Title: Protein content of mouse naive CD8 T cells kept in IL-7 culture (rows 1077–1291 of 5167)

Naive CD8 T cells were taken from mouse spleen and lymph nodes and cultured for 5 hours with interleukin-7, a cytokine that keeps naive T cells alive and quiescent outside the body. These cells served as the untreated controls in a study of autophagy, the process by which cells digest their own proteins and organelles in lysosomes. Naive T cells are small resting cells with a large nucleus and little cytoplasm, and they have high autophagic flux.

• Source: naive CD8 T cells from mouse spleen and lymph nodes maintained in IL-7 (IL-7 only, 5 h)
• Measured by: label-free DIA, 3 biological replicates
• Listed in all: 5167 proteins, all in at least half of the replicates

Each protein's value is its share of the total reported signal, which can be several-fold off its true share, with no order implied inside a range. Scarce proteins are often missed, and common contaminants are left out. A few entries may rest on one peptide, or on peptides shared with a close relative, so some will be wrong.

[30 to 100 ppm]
Aars1 (Alanine--tRNA ligase, cytoplasmic); Abraxas2 (BRISC complex subunit Abraxas 2); Acaa1a (3-ketoacyl-CoA thiolase A, peroxisomal); Acadm (Medium-chain specific acyl-CoA dehydrogenase, mitochondrial); Acadvl (Very long-chain specific acyl-CoA dehydrogenase, mitochondrial); Acat2 (Acetyl-CoA acetyltransferase, cytosolic); Acot13 (Acyl-coenzyme A thioesterase 13); Acot9 (Acyl-coenzyme A thioesterase 9, mitochondrial); Acyp1 (Acylphosphatase-1); Ahctf1 (Protein ELYS); Aimp1 (Aminoacyl tRNA synthase complex-interacting multifunctional protein 1); Aimp2 (Aminoacyl tRNA synthase complex-interacting multifunctional protein 2); Akap8 (A-kinase anchor protein 8); Akr1a1 (Aldo-keto reductase family 1 member A1); Ankrd44 (Serine/threonine-protein phosphatase 6 regulatory ankyrin repeat subunit B); Ap1m1 (AP-1 complex subunit mu-1); Apbb1ip (Amyloid beta A4 precursor protein-binding family B member 1-interacting protein); Apool (MICOS complex subunit Mic27); Aqr (RNA helicase aquarius); Arf1 (ADP-ribosylation factor 1); Arf4 (ADP-ribosylation factor 4); Atf1 (Cyclic AMP-dependent transcription factor ATF-1); Atp1b1 (Sodium/potassium-transporting ATPase subunit beta-1); Atp5f1e (ATP synthase F(1) complex subunit epsilon, mitochondrial); Atp5mk (ATP synthase F(0) complex subunit k, mitochondrial); Atp6v1b2 (V-type proton ATPase subunit B, brain isoform); Atrx (Transcriptional regulator ATRX).
Brd4 (Bromodomain-containing protein 4); Bzw2 (eIF5-mimic protein 1); Caprin1 (Caprin-1); Cd3g (T-cell surface glycoprotein CD3 gamma chain); Cd47 (Leukocyte surface antigen CD47); Cdipt (CDP-diacylglycerol--inositol 3-phosphatidyltransferase); Cdk11b (Cyclin-dependent kinase 11B); Cds2 (Phosphatidate cytidylyltransferase 2); Chd8 (Chromodomain-helicase-DNA-binding protein 8); Chmp1a (Charged multivesicular body protein 1a); Ckap5 (Cytoskeleton-associated protein 5); Clip1 (CAP-Gly domain-containing linker protein 1); Clta (Clathrin light chain A); Copg1 (Coatomer subunit gamma-1); Cpsf7 (Cleavage and polyadenylation specificity factor subunit 7); Crnkl1 (Crooked neck-like protein 1); Ctsz (Cathepsin Z); Cul3 (Cullin-3); Cul5 (Cullin-5); Cwc22 (Pre-mRNA-splicing factor CWC22 homolog); Cybc1 (Cytochrome b-245 chaperone 1); Cyc1 (Cytochrome c1, heme protein, mitochondrial); Dap (Death-associated protein 1); Dapl1 (Death-associated protein-like 1); Dctn1 (Dynactin subunit 1); Ddx18 (ATP-dependent RNA helicase DDX18); Ddx47 (Probable ATP-dependent RNA helicase DDX47).
Def6 (Differentially expressed in FDCP 6); Dis3 (Exosome complex exonuclease RRP44); Dnaja1 (DnaJ homolog subfamily A member 1); Dnajb1 (DnaJ homolog subfamily B member 1); Dnpep (Aspartyl aminopeptidase); Dync1i2 (Cytoplasmic dynein 1 intermediate chain 2); Dynll1 (Dynein light chain 1, cytoplasmic); Ebp (3-beta-hydroxysteroid-Delta(8),Delta(7)-isomerase); Echs1 (Enoyl-CoA hydratase, mitochondrial); Ehd1 (EH domain-containing protein 1); Ehd3 (EH domain-containing protein 3); Eif1a (Eukaryotic translation initiation factor 1A); Eif2s3x (Eukaryotic translation initiation factor 2 subunit 3, X-linked); Eif3g (Eukaryotic translation initiation factor 3 subunit G); Eif3m (Eukaryotic translation initiation factor 3 subunit M); Eif5b (Eukaryotic translation initiation factor 5B); Eml2 (Echinoderm microtubule-associated protein-like 2); Eri1 (3'-5' exoribonuclease 1); Etfdh (Electron transfer flavoprotein-ubiquinone oxidoreductase, mitochondrial); Exosc6 (Exosome complex component MTR3); Exosc7 (Exosome complex exonuclease RRP42); Farsa (Phenylalanine--tRNA ligase alpha subunit); Fkbp5 (Peptidyl-prolyl cis-trans isomerase FKBP5); Flii (Protein flightless-1 homolog); Ggct (Gamma-glutamylcyclotransferase); Glb1 (Beta-galactosidase); Gpd2 (Glycerol-3-phosphate dehydrogenase, mitochondrial).
Gps1 (COP9 signalosome complex subunit 1); Grk2 (Beta-adrenergic receptor kinase 1); Gtpbp4 (GTP-binding protein 4); Gvin1 (Interferon-induced very large GTPase 1); H2-Q8 (H-2 class I histocompatibility antigen, Q8 alpha chain); Hadh (Hydroxyacyl-coenzyme A dehydrogenase, mitochondrial); Hmgb3 (High mobility group protein B3); Hsdl2 (Hydroxysteroid dehydrogenase-like protein 2); Ifi35 (Interferon-induced 35 kDa protein homolog); Isg20l2 (Interferon-stimulated 20 kDa exonuclease-like 2); Ist1 (IST1 homolog); Itgal (Integrin alpha-L); Itpr3 (Inositol 1,4,5-trisphosphate-gated calcium channel ITPR3); Jak1 (Tyrosine-protein kinase JAK1); Klc4 (Kinesin light chain 4); Krt19 (Keratin, type I cytoskeletal 19); Larp7 (La-related protein 7); Ldhb (L-lactate dehydrogenase B chain); Lef1 (Lymphoid enhancer-binding factor 1); Lmna (Prelamin-A/C); Lrrc47 (Leucine-rich repeat-containing protein 47); Lrrfip1 (Leucine-rich repeat flightless-interacting protein 1); Lsm4 (U6 snRNA-associated Sm-like protein LSm4); Lsm7 (U6 snRNA-associated Sm-like protein LSm7); Luc7l3 (Luc7-like protein 3); Lyar (Cell growth-regulating nucleolar protein); Lyn (Tyrosine-protein kinase Lyn).
Magoh (Protein mago nashi homolog); Map2k2 (Dual specificity mitogen-activated protein kinase kinase 2); Mccc2 (Methylcrotonoyl-CoA carboxylase beta chain, mitochondrial); Mcm4 (DNA replication licensing factor MCM4); Mif (Macrophage migration inhibitory factor); Mrrf (Ribosome-recycling factor, mitochondrial); Msh6 (DNA mismatch repair protein Msh6); Mtdh (Protein LYRIC); Naa15 (N-alpha-acetyltransferase 15, NatA auxiliary subunit); Nasp (Nuclear autoantigenic sperm protein); Ncbp1 (Nuclear cap-binding protein subunit 1); Ncbp3 (Nuclear cap-binding protein subunit 3); Nckap1l (Nck-associated protein 1-like); Ndufs7 (NADH dehydrogenase [ubiquinone] iron-sulfur protein 7, mitochondrial); Ndufs8 (NADH dehydrogenase [ubiquinone] iron-sulfur protein 8, mitochondrial); Nit2 (Omega-amidase NIT2); Nop2 (28S rRNA (cytosine-C(5))-methyltransferase); Npepl1 (Probable aminopeptidase NPEPL1); Nsd3 (Histone-lysine N-methyltransferase NSD3); Nup107 (Nuclear pore complex protein Nup107); Nup133 (Nuclear pore complex protein Nup133); Osgep (tRNA N6-adenosine threonylcarbamoyltransferase); Oxsr1 (Serine/threonine-protein kinase OSR1); Pacsin1 (Protein kinase C and casein kinase substrate in neurons protein 1); Pdcd11 (Protein RRP5 homolog); Pdia6 (Protein disulfide-isomerase A6); Pdlim5 (PDZ and LIM domain protein 5).
Pepd (Xaa-Pro dipeptidase); Pes1 (Pescadillo homolog); Pfkm (ATP-dependent 6-phosphofructokinase, muscle type); Phpt1 (14 kDa phosphohistidine phosphatase); Pik3r1 (Phosphatidylinositol 3-kinase regulatory subunit alpha); Pip4k2a (Phosphatidylinositol 5-phosphate 4-kinase type-2 alpha); Podnl1 (Podocan-like protein 1); Polr2e (DNA-directed RNA polymerases I, II, and III subunit RPABC1); Ppm1h (Protein phosphatase 1H); Ppp1cb (Serine/threonine-protein phosphatase PP1-beta catalytic subunit); Ppp1cc (Serine/threonine-protein phosphatase PP1-gamma catalytic subunit); Prpf38b (Pre-mRNA-splicing factor 38B); Prpf4 (U4/U6 small nuclear ribonucleoprotein Prp4); Prpsap2 (Phosphoribosyl pyrophosphate synthase-associated protein 2); Psmc4 (26S proteasome regulatory subunit 6B); Psmd4 (26S proteasome non-ATPase regulatory subunit 4); Psmd6 (26S proteasome non-ATPase regulatory subunit 6); Ptpa (Serine/threonine-protein phosphatase 2A activator); Ptpn9 (Tyrosine-protein phosphatase non-receptor type 9); Pym1 (Partner of Y14 and mago); Rab18 (Ras-related protein Rab-18); Ranbp1 (Ran-specific GTPase-activating protein); Rasa3 (Ras GTPase-activating protein 3); Rb1cc1 (RB1-inducible coiled-coil protein 1); Rbm10 (RNA-binding protein 10); Rbm8a (RNA-binding protein 8A); Rela (Transcription factor p65).
Rgs18 (Regulator of G-protein signaling 18); Ripor2 (Rho family-interacting cell polarization regulator 2); Rnf114 (E3 ubiquitin-protein ligase RNF114); Rnf40 (E3 ubiquitin-protein ligase BRE1B); Rpl37 (Large ribosomal subunit protein eL37); S100a11 (Protein S100-A11); Safb2 (Scaffold attachment factor B2); Sbds (Ribosome maturation protein SBDS); Sec31a (Protein transport protein Sec31A); Serpinb1a (Leukocyte elastase inhibitor A); Setdb2 (Histone-lysine N-methyltransferase SETDB2); Sin3a (Paired amphipathic helix protein Sin3a); Slc44a2 (Choline transporter-like protein 2); Sltm (SAFB-like transcription modulator); Smarcd2 (SWI/SNF-related matrix-associated actin-dependent regulator of chromatin subfamily D member 2); Smarce1 (SWI/SNF-related matrix-associated actin-dependent regulator of chromatin subfamily E member 1); Snx2 (Sorting nexin-2); Snx5 (Sorting nexin-5); Sod2 (Superoxide dismutase [Mn], mitochondrial); Srp54 (Signal recognition particle subunit SRP54); Srpk1 (SRSF protein kinase 1); Srsf11 (Serine and arginine-rich-splicing factor 11); Srsf5 (Serine/arginine-rich splicing factor 5); Ssbp1 (Single-stranded DNA-binding protein, mitochondrial); Ssr1 (Translocon-associated protein subunit alpha); Ssr4 (Translocon-associated protein subunit delta); Stat4 (Signal transducer and activator of transcription 4).
Stat6 (Signal transducer and transcription activator 6); Stt3a (Dolichyl-diphosphooligosaccharide--protein glycosyltransferase subunit STT3A); Taok3 (Serine/threonine-protein kinase TAO3); Tapbpl (Tapasin-related protein); Tcf7 (Transcription factor 7); Tdrp (Testis development-related protein); Tfam (Transcription factor A, mitochondrial); Thoc2 (THO complex subunit 2); Thop1 (Thimet oligopeptidase); Tmem43 (Transmembrane protein 43); Tmx3 (Protein disulfide-isomerase TMX3); Tnpo1 (Transportin-1); Traf3ip3 (TRAF3-interacting JNK-activating modulator); Tstd1 (Thiosulfate sulfurtransferase (rhodanese)-like domain-containing 1); Ttc38 (Tetratricopeptide repeat protein 38); Txnl1 (Thioredoxin-like protein 1); Txnrd1 (Thioredoxin reductase 1, cytoplasmic); U2surp (U2 snRNP-associated SURP motif-containing protein); Ubac2 (Ubiquitin-associated domain-containing protein 2); Uso1 (General vesicular transport factor p115); Usp9x (Ubiquitin carboxyl-terminal hydrolase 9X); Vrk3 (Serine/threonine-protein kinase VRK3); Xpo7 (Exportin-7); Ylpm1 (YLP motif-containing protein 1); Zfr (Zinc finger RNA-binding protein); Znf22 (Zinc finger protein 22).